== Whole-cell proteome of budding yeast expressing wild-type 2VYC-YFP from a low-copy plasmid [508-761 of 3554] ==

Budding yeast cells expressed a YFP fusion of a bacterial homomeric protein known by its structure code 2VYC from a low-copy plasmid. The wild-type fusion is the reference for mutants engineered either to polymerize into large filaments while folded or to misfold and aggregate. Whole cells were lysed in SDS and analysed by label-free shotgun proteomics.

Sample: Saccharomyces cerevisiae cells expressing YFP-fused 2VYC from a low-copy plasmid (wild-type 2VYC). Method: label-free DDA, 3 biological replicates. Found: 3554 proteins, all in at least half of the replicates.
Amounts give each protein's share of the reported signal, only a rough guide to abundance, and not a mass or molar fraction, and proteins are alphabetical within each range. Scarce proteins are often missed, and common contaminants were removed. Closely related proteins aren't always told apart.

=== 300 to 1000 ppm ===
AAP1 [P37898]; ADH6 [Q04894]; AHA1 [Q12449]; APE3 [P37302]; ARO3 [P14843]; ARO7 [P32178]; ARP2 [P32381]; ARX1 [Q03862]; CAR1 [P00812]; CCP1 [P00431]; CDC39 [P25655]; COP1 [P53622]; DEF1 [P35732]; DLD3 [P39976]; DNM1 [P54861]; EGD1 [Q02642]; EHT1 [P38295].
EMW1 [P42842]; ERG2 [P32352]; ERP1 [Q05359]; ETR1 [P38071]; FAA4 [P47912]; FPR3 [P38911]; GCD6 [P32501]; GCS1 [P35197]; GCV2 [P49095]; GET4 [Q12125]; GRX2 [P17695]; GSF2 [Q04697]; GTF1 [P53260]; HCH1 [P53834]; HEK2 [P38199]; HTA1 [P04911]; IDH2 [P28241].
LHP1 [P33399]; MAP2 [P38174]; MLP1 [Q02455]; NIF3 [P53081]; NOP7 [P53261]; NUG1 [P40010]; NUP133 [P36161]; PDX1 [P16451]; PFY1 [P07274]; PIM1 [P36775]; PRD1 [P25375]; PRO3 [P32263]; PRS3 [P38689]; PRS5 [Q12265]; PUP3 [P25451]; PWP1 [P21304]; QRI1 [P43123].
RDL1 [Q12305]; RFA1 [P22336]; RIB3 [Q99258]; RPA135 [P22138]; RPL4A [P10664]; RPL8A [P17076]; RPO26 [P20435]; RPS21A [P0C0V8]; RTN1 [Q04947]; SEC28 [P40509]; SEC4 [P07560]; SEC63 [P14906]; STO1 [P34160]; THO1 [P40040]; TIF35 [Q04067]; TMA108 [P40462]; TOM1 [Q03280].
TPS2 [P31688]; TUB1 [P09733]; URA6 [P15700]; VMA8 [P32610]; VPS13 [Q07878]; YER156C [P40093]; YMR027W [Q04371]; YMR315W [Q04869]; YPT1 [P01123]; YPT52 [P36018]; YPT7 [P32939].

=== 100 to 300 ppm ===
ABP140 [Q08641]; ACB1 [P31787]; APE1 [P14904]; ARC15 [P40518]; ARC35 [P53731]; ARI1 [P53111]; ATP7 [P30902]; BCY1 [P07278]; BEM2 [P39960]; BFR2 [Q06631]; BMH2 [P34730]; CAP1 [P28495]; CCS1 [P40202]; CDC10 [P25342]; CDC12 [P32468]; CDC28 [P00546].
CDC53 [Q12018]; CHS5 [Q12114]; CIC1 [P38779]; CIR1 [P42940]; CIT1 [P00890]; CKI1 [P20485]; COX6 [P00427]; CPR5 [P35176]; CPS1 [P27614]; CRP1 [P38845]; CSR1 [Q06705]; CYC8 [P14922]; DBP3 [P20447]; DIS3 [Q08162]; EMC2 [P47133]; ENP1 [P38333].
ENT3 [P47160]; ERG1 [P32476]; ERG26 [P53199]; ERG27 [Q12452]; ERV25 [P54837]; EUG1 [P32474]; FKS1 [P38631]; FSF1 [Q12029]; GBP2 [P25555]; GEA2 [P39993]; GGC1 [P38988]; GIM4 [P40005]; GLR1 [P41921]; GPD1 [Q00055]; GPP2 [P40106]; GSY2 [P27472].
GTT1 [P40582]; HAM1 [P47119]; HAS1 [Q03532]; HEM13 [P11353]; HGH1 [P48362]; HMO1 [Q03973]; HOM3 [P10869]; HYP2 [P23301]; HYR1 [P40581]; ILV6 [P25605]; IRC24 [P40580]; KEL1 [P38853]; KRE33 [P53914]; LAP2 [Q10740]; LYS4 [P49367]; MAE1 [P36013].
MAP1 [Q01662]; MAS2 [P11914]; MCK1 [P21965]; MCM4 [P30665]; MCM5 [P29496]; MCR1 [P36060]; MDM38 [Q08179]; MPP10 [P47083]; MRI1 [Q06489]; MRT4 [P33201]; MTC1 [P47018]; MTD1 [Q02046]; NAT1 [P12945]; NDE1 [P40215]; NIT3 [P49954]; NMA111 [P53920].
NOP2 [P40991]; NUP159 [P40477]; NUP192 [P47054]; NUP2 [P32499]; PAN1 [P32521]; PBI2 [P0CT04]; PDX3 [P38075]; PEP1 [P32319]; PET10 [P36139]; PGA3 [Q12746]; PGM1 [P33401]; PRB1 [P09232]; PRE10 [P21242]; PRE6 [P40303]; PRE7 [P23724]; PRE8 [P23639].
PRO1 [P32264]; PUF6 [Q04373]; PUT2 [P07275]; PYC2 [P32327]; RBG1 [P39729]; RET2 [P43621]; RHO3 [Q00245]; RIA1 [P53893]; RIB4 [P50861]; RIX7 [Q07844]; RKI1 [Q12189]; RLP7 [P40693]; RPE1 [P46969]; RPL13B [P40212]; RPL21B [Q12672]; RPL31A [P0C2H8].
RPL33A [P05744]; RPL34B [P40525]; RPL7B [Q12213]; RPN3 [P40016]; RPN8 [Q08723]; RPT4 [P53549]; RSC8 [P43609]; RVS167 [P39743]; SDS22 [P36047]; SEC17 [P32602]; SEC61 [P32915]; SEY1 [Q99287]; SHE10 [P53075]; SHP1 [P34223]; SHS1 [Q07657]; SKP1 [P52286].
SLA1 [P32790]; SLY1 [P22213]; SNF4 [P12904]; SOD2 [P00447]; SPN1 [Q06505]; SRO9 [P25567]; SRP54 [P20424]; SSA4 [P22202]; SSD1 [P24276]; SSE2 [P32590]; STE23 [Q06010]; SYP1 [P25623]; TIF11 [P38912]; TIM44 [Q01852]; TIM50 [Q02776]; TMA22 [P47089].
TPA1 [P40032]; TPD3 [P31383]; TPM2 [P40414]; TPS3 [P38426]; TUF1 [P02992]; TUM1 [Q08686]; TUP1 [P16649]; UBC1 [P21734]; UBP2 [Q01476]; UBP6 [P43593]; UGA1 [P17649]; URA4 [P20051]; UTP20 [P35194]; UTP22 [P53254]; VAC8 [P39968]; VIP1 [Q06685].
VMA10 [P48836]; VPS4 [P52917]; VTI1 [Q04338]; WBP1 [P33767]; YAR1 [P46683]; YBL036C [P38197]; YCP4 [P25349]; YFR016C [P43597]; YKL033W-A [Q86ZR7]; YKR018C [P36114]; YNL134C [P53912]; YNR021W [P53723]; YNR034W-A [Q3E841]; YPR127W [Q06494]; YSA1 [Q01976].